**Neuron-restricted Arl13b-TurboID cilia proximity labelling in adult mouse brain**

In this mouse line, a fusion of the ciliary GTPase Arl13b with the biotin ligase TurboID is expressed only in neurons, under control of the Nex (Neurod6) locus, which is active in excitatory forebrain neurons. The fusion biotinylates proteins near neuronal primary cilia. Streptavidin pull-downs from these brains were compared with pull-downs from wild-type brains that carry no ligase.

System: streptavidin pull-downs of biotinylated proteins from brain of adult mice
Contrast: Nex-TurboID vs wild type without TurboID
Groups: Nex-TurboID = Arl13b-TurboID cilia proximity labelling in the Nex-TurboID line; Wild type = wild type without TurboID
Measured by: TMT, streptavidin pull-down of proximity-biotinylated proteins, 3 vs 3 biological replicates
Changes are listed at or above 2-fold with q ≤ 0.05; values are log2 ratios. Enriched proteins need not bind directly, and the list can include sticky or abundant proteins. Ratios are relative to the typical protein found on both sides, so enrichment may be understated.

Of 1178 proteins compared, 62 were enriched.

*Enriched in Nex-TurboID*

| Gene name | Protein name | Log2 ratio | Replicates agreeing |
| --- | --- | --- | --- |
| Crym | Ketimine reductase mu-crystallin | +3.5 | 3/3 |
| Myo6 | Unconventional myosin-VI | +3.5 | 3/3 |
| Ncam1 | Neural cell adhesion molecule 1 | +2.8 | 3/3 |
| Znfx1 | NFX1-type zinc finger-containing protein 1 | +2.7 | 3/3 |
| Cct8 | T-complex protein 1 subunit theta | +2.6 | 3/3 |
| Dnajc6 | Auxilin | +2.5 | 3/3 |
| Arl13b | ADP-ribosylation factor-like protein 13B | +2.3 | 3/3 |
| Ablim1 | Actin-binding LIM protein 1 | +2.0 | 3/3 |
| Bsn | Protein bassoon | +2.0 | 3/3 |
| Map1a | Microtubule-associated protein 1A | +1.9 | 3/3 |
| Map6 | Microtubule-associated protein 6 | +1.9 | 3/3 |
| Dpysl2 | Dihydropyrimidinase-related protein 2 | +1.9 | 3/3 |
| Snap91 | Clathrin coat assembly protein AP180 | +1.9 | 3/3 |
| Eps15l1 | Epidermal growth factor receptor substrate 15-like 1 | +1.9 | 3/3 |
| Rapgef2 | Rap guanine nucleotide exchange factor 2 | +1.8 | 3/3 |
| Snap25 | Synaptosomal-associated protein 25 | +1.8 | 3/3 |
| Cttn | Src substrate cortactin | +1.8 | 3/3 |
| Tmem245 | Transmembrane protein 245 | +1.7 | 3/3 |
| Pclo | Protein piccolo | +1.7 | 3/3 |
| Tnks1bp1 | 182 kDa tankyrase-1-binding protein | +1.7 | 3/3 |
| Map9 | Microtubule-associated protein 9 | +1.6 | 3/3 |
| Ank3 | Ankyrin-3 | +1.6 | 3/3 |
| Mrs2 | Magnesium transporter MRS2 homolog, mitochondrial | +1.6 | 3/3 |
| Fam171b | Protein FAM171B | +1.5 | 3/3 |
| Epb41l2 | Band 4.1-like protein 2 | +1.5 | 3/3 |
| Hnrnpk | Heterogeneous nuclear ribonucleoprotein K | +1.4 | 3/3 |
| Bckdha | 2-oxoisovalerate dehydrogenase subunit alpha, mitochondrial | +1.4 | 3/3 |
| Hepacam | Hepatic and glial cell adhesion molecule | +1.4 | 3/3 |
| Atp6v1b2 | V-type proton ATPase subunit B, brain isoform | +1.4 | 3/3 |
| Kiaa0513 | Uncharacterized protein KIAA0513 | +1.4 | 3/3 |
| Arhgap26 | Rho GTPase-activating protein 26 | +1.4 | 3/3 |
| Abcd3 | ATP-binding cassette sub-family D member 3 | +1.4 | 3/3 |
| Tsc2 | Tuberin | +1.4 | 3/3 |
| Adss1 | Adenylosuccinate synthetase isozyme 1 | +1.3 | 3/3 |
| Capzb | F-actin-capping protein subunit beta | +1.3 | 3/3 |
| Hecw2 | E3 ubiquitin-protein ligase HECW2 | +1.3 | 3/3 |
| Eno2 | Gamma-enolase | +1.3 | 3/3 |
| Akap5 | A-kinase anchor protein 5 | +1.3 | 3/3 |
| Cacnb4 | Voltage-dependent L-type calcium channel subunit beta-4 | +1.3 | 3/3 |
| Robo2 | Roundabout homolog 2 | +1.3 | 3/3 |
| Tnik | Traf2 and NCK-interacting protein kinase | +1.3 | 3/3 |
| Epb41l3 | Band 4.1-like protein 3 | +1.3 | 3/3 |
| Kcnq2 | Potassium voltage-gated channel subfamily KQT member 2 | +1.3 | 3/3 |
| Dock7 | Dedicator of cytokinesis protein 7 | +1.2 | 3/3 |
| Ank2 | Ankyrin-2 | +1.2 | 3/3 |
| Ap2m1 | AP-2 complex subunit mu | +1.2 | 3/3 |
| Ralgapa1 | Ral GTPase-activating protein subunit alpha-1 | +1.2 | 3/3 |
| Gpm6b | Neuronal membrane glycoprotein M6-b | +1.2 | 3/3 |
| Ppp1r12c | Protein phosphatase 1 regulatory subunit 12C | +1.1 | 3/3 |
| Coro2b | Coronin-2B | +1.1 | 3/3 |
| Mpp6 |  | +1.1 | 3/3 |
| Pcdh1 |  | +1.1 | 3/3 |
| Epb41l1 | Band 4.1-like protein 1 | +1.1 | 3/3 |
| Acta2 | Actin, aortic smooth muscle | +1.1 | 3/3 |
| Sptan1 | Spectrin alpha chain, non-erythrocytic 1 | +1.1 | 3/3 |
| Psmd1 | 26S proteasome non-ATPase regulatory subunit 1 | +1.1 | 3/3 |
| Gphn | Gephyrin | +1.1 | 3/3 |
| Atp2b4 | Plasma membrane calcium-transporting ATPase 4 | +1.1 | 3/3 |
| Myl12b | Myosin regulatory light chain 12B | +1.1 | 3/3 |
| Mink1 | Misshapen-like kinase 1 | +1.0 | 3/3 |
| Aldh1b1 | Aldehyde dehydrogenase X, mitochondrial | +1.0 | 3/3 |
| Coro1c | Coronin-1C | +1.0 | 3/3 |

The bait Arl13b is enriched, together with presynaptic and endocytic proteins such as bassoon, piccolo, Snap25, AP180 and auxilin, and with microtubule-associated proteins Map1a, Map6 and Map9. Proximity labelling can also tag proteins near the fusion protein outside the cilium.